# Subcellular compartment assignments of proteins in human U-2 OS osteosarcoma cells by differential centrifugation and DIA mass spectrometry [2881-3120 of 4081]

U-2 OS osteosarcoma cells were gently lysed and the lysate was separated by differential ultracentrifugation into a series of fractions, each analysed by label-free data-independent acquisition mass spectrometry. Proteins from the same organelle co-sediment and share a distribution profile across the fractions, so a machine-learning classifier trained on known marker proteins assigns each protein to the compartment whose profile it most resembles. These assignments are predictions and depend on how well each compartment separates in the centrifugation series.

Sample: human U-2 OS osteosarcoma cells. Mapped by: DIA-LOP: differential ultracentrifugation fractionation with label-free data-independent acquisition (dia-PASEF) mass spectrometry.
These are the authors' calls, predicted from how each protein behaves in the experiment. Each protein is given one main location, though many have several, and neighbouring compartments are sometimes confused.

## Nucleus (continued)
gene name	protein id	note
JMJD1C	Q15652	
JPT2	Q9H910	
KAT8	Q9H7Z6	
KATNBL1	Q9H079	
KBTBD11	O94819	
KCNAB2	Q13303	UniProt gives cytoplasm and membrane
KCTD14	Q9BQ13	
KCTD15	Q96SI1	
KCTD20	Q7Z5Y7	UniProt gives cytoplasm
KDM1A	O60341	
KDM3A	Q9Y4C1	
KHDRBS1	Q07666	
KHNYN	O15037	
KHSRP	Q92945	
KIAA0232	Q92628	
KIAA1217	Q5T5P2	UniProt gives cytoplasm and cytoskeleton
KIAA1671	Q9BY89	
KIF13B	Q9NQT8	UniProt gives cytoplasm and cytoskeleton
KIF18B	Q86Y91	
KIF1B	O60333	UniProt gives cytoplasm and cytoskeleton
KIF1C	O43896	UniProt gives cytoplasm and cytoskeleton
KIF23	Q02241	
KIF2A	O00139	UniProt gives cytoplasm and cytoskeleton
KIF2C	Q99661	
KIF5C	O60282	UniProt gives cytoplasm and cytoskeleton
KIF7	Q2M1P5	UniProt gives cell projection and cilium
KIFC1	Q9BW19	
KIFC3	Q9BVG8	UniProt gives cell junction and adherens junction
KIN	O60870	
KLF16	Q9BXK1	
KLHDC4	Q8TBB5	
KLHL29	Q96CT2	
KLHL7	Q8IXQ5	
KNL1	Q8NG31	
KNOP1	Q1ED39	
KNSTRN	Q9Y448	
KRI1	Q8N9T8	
KRR1	Q13601	
KSR1	Q8IVT5	UniProt gives cytoplasm and membrane
L1RE1	Q9UN81	
LARP4	Q71RC2	UniProt gives cytoplasm and stress granule
LARP4B	Q92615	UniProt gives cytoplasm and cytosol
LAS1L	Q9Y4W2	
LATS1	O95835	UniProt gives cytoplasm and cytoskeleton
LDB1	Q86U70	
LENG1	Q96BZ8	
LENG8	Q96PV6	
LIG4	P49917	
LIN28B	Q6ZN17	
LIN54	Q6MZP7	
LLPH	Q9BRT6	
LRCH1	Q9Y2L9	UniProt gives cytoplasm
LRCH2	Q5VUJ6	
LRCH3	Q96II8	UniProt gives cytoplasm
LRR1	Q96L50	
LRRC41	Q15345	
LRRC47	Q8N1G4	
LSM1	O15116	UniProt gives cytoplasm and p-body
LSM14A	Q8ND56	UniProt gives cytoplasm and p-body
LSM6	P62312	
LTN1	O94822	UniProt gives cytoplasm and cytosol
LUC7L	Q9NQ29	
LUC7L3	O95232	
LUZP1	Q86V48	
LYAR	Q9NX58	
MAGEB2	O15479	
MAK16	Q9BXY0	
MAP2	P11137	UniProt gives cytoplasm and cytoskeleton
MAP2K7	O14733	
MAP3K7	O43318	UniProt gives cytoplasm and cell membrane
MAP4	P27816	UniProt gives cytoplasm and cytoskeleton
MAP4K5	Q9Y4K4	UniProt gives cytoplasm
MAP7D1	Q3KQU3	UniProt gives cytoplasm and cytoskeleton
MAP7D3	Q8IWC1	UniProt gives cytoplasm and cytoskeleton
MAPKAP1	Q9BPZ7	
MAPT	P10636	UniProt gives cytoplasm and cytosol
MARF1	Q9Y4F3	UniProt gives peroxisome
MARK1	Q9P0L2	UniProt gives cell membrane and cytoplasm
MARK2	Q7KZI7	UniProt gives cell membrane and cytoplasm
MARK3	P27448	UniProt gives cell membrane and cell projection
MARK4	Q96L34	UniProt gives cytoplasm and cytoskeleton
MAST2	Q6P0Q8	UniProt gives cytoplasm and cytoskeleton
MATR3	P43243	
MBD6	Q96DN6	
MCM10	Q7L590	
MCM5	P33992	
MCM8	Q9UJA3	
MCRIP1	C9JLW8	
MCRIP2	Q9BUT9	
MDN1	Q9NU22	
MED1	Q15648	
MED12	Q93074	
MED13	Q9UHV7	
MED13L	Q71F56	
MED14	O60244	
MED15	Q96RN5	
MED16	Q9Y2X0	
MED17	Q9NVC6	
MED22	Q15528	
MED23	Q9ULK4	
MED24	O75448	
MED25	Q71SY5	
MED26	O95402	
MED27	Q6P2C8	
MED28	Q9H204	
MED29	Q9NX70	
MED30	Q96HR3	
MED31	Q9Y3C7	
MED4	Q9NPJ6	
MED6	O75586	
MED8	Q96G25	
MELK	Q14680	UniProt gives cell membrane
MEPCE	Q7L2J0	
METAP1	P53582	UniProt gives cytoplasm
METTL13	Q8N6R0	
METTL14	Q9HCE5	
METTL5	Q9NRN9	
MEX3A	A1L020	
MEX3C	Q5U5Q3	
MEX3D	Q86XN8	
MFAP1	P55081	
MIOS	Q9NXC5	UniProt gives lysosome
MIS12	Q9H081	
MKRN1	Q9UHC7	
MKRN2	Q9H000	
MLH1	P40692	
MLKL	Q8NB16	
MLLT1	Q03111	
MLXIP	Q9HAP2	
MNAT1	P51948	
MORC2	Q9Y6X9	
MORF4L1	Q9UBU8	
MORF4L2	Q15014	
MOV10	Q9HCE1	
MPHOSPH10	O00566	
MRE11	P49959	
MRGBP	Q9NV56	
MRNIP	Q6NTE8	
MRTO4	Q9UKD2	
MSH2	P43246	
MSH6	P52701	
MSI1	O43347	
MSI2	Q96DH6	UniProt gives cytoplasm
MTBP	Q96DY7	
MTCL1	Q9Y4B5	UniProt gives lateral cell membrane and apical cell membrane
MTCL2	O94964	UniProt gives cytoplasm and cytoskeleton
MTMR1	Q13613	UniProt gives cell membrane and cytoplasm
MTMR12	Q9C0I1	UniProt gives cytoplasm and sarcoplasmic reticulum
MTMR2	Q13614	UniProt gives cytoplasm and early endosome membrane
MTREX	P42285	
MTUS1	Q9ULD2	
MVB12A	Q96EY5	
MYCBP	Q99417	
MYCBP2	O75592	
MYO18A	Q92614	UniProt gives Golgi and cytoplasm
MYO18B	Q8IUG5	
MYO9B	Q13459	UniProt gives cytoplasm and cell cortex
N4BP2	Q86UW6	UniProt gives cytoplasm
NAA20	P61599	
NAA25	Q14CX7	UniProt gives cytoplasm
NAF1	Q96HR8	
NAT10	Q9H0A0	
NAV1	Q8NEY1	UniProt gives cytoplasm and cytoskeleton
NAV2	Q8IVL1	
NBEAL1	Q6ZS30	
NCAPD2	Q15021	
NCAPD3	P42695	
NCAPG	Q9BPX3	
NCAPG2	Q86XI2	
NCAPH	Q15003	
NCAPH2	Q6IBW4	
NCBP1	Q09161	
NCBP3	Q53F19	
NCKAP5L	Q9HCH0	UniProt gives cytoplasm and cytoskeleton
NCOA1	Q15788	
NCOA2	Q15596	
NCOA3	Q9Y6Q9	
NCOA6	Q14686	
NCOR1	O75376	
NCOR2	Q9Y618	
NDC80	O14777	
NDE1	Q9NXR1	
NEDD1	Q8NHV4	UniProt gives cytoplasm and cytoskeleton
NEK1	Q96PY6	
NELFA	Q9H3P2	
NELFB	Q8WX92	
NELFCD	Q8IXH7	
NELFE	P18615	
NEPRO	Q6NW34	
NF1	P21359	
NFATC2IP	Q8NCF5	
NFX1	Q12986	
NGDN	Q8NEJ9	
NHEJ1	Q9H9Q4	
NHP2	Q9NX24	
NHSL1	Q5SYE7	
NIFK	Q9BYG3	
NIP7	Q9Y221	
NKAPD1	Q6ZUT1	
NKRF	O15226	
NKTR	P30414	UniProt gives cell membrane
NLE1	Q9NVX2	
NMD3	Q96D46	
NMNAT1	Q9HAN9	
NOC2L	Q9Y3T9	
NOC3L	Q8WTT2	
NOC4L	Q9BVI4	
NOL10	Q9BSC4	
NOL11	Q9H8H0	
NOL6	Q9H6R4	
NOL7	Q9UMY1	
NOL9	Q5SY16	
NOM1	Q5C9Z4	
NONO	Q15233	
NOP10	Q9NPE3	
NOP14	P78316	
NOP16	Q9Y3C1	
NOP2	P46087	
NOP53	Q9NZM5	
NOP56	O00567	
NOP58	Q9Y2X3	
NOP9	Q86U38	
NOSIP	Q9Y314	
NPHP3	Q7Z494	UniProt gives cell projection and cilium
NPRL3	Q12980	UniProt gives lysosome
NRDE2	Q9H7Z3	
NSA2	O95478	
NSL1	Q96IY1	
NSMCE2	Q96MF7	
NSMCE4A	Q9NXX6	
NSRP1	Q9H0G5	
NSUN5	Q96P11	
NSUN6	Q8TEA1	UniProt gives cytoplasm
NTHL1	P78549	
NTPCR	Q9BSD7	
NUDT16	Q96DE0	
NUDT16L1	Q9BRJ7	
NUDT21	O43809	
NUF2	Q9BZD4	
NUFIP1	Q9UHK0	